Snx21 Sorting nexin-21, Mus musculus [Q3UR97]

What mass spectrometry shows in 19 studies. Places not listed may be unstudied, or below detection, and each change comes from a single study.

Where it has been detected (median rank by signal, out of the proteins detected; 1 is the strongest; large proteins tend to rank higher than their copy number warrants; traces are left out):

• Hepa 1-6 cells [rank 2300 of 4500 (1 study)]
• glomerulus [rank 2800 of 6300 (1 study)]
• hepatoma cells [rank 4100 of 8600 (1 study)]
• lung [rank 4300 of 7700 (4 studies, 3600 to 6100)]
• liver [rank 4300 of 6700 (2 studies, 3300 to 5200)]
• kidney glomerulus [rank 5000 of 8800 (1 study)]
• liver sinusoidal endothelial cells [rank 4400 of 6500 (1 study)]
• lung fibroblasts [rank 4600 of 7100 (1 study)]
• kidney tubules [rank 4500 of 6600 (1 study)]
• embryonic fibroblasts [rank 5000 of 7700 (1 study)]
• ML-1 cells [rank 4800 of 7100 (1 study)]
• subcutaneous adipose tissue [rank 5400 of 8700 (1 study)]
• glomeruli [rank 5800 of 9700 (1 study)]
• testis [rank 5700 of 8900 (2 studies, 4800 to 6600)]
• visceral adipose tissue [rank 5800 of 8700 (1 study)]
• brown adipose tissue [rank 5500 of 7900 (1 study)]

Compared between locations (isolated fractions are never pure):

• kidney vs liver, ZT4, in Mus musculus nuclear extract: 2.6× higher (n=3)
• kidney vs liver, ZT7, in Mus musculus nuclear extract: 1.6× higher (n=3)
• lung vs liver, ZT7, in Mus musculus nuclear extract: 1.6× higher (n=3)

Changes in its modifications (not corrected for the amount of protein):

• S163 phosphorylation (Q3UR97): 32 °C vs 37 °C, both in 350 mOsm/l medium, in quiescent primary lung fibroblasts from mice, grown to confluence in culture: 1.7× lower (n=2)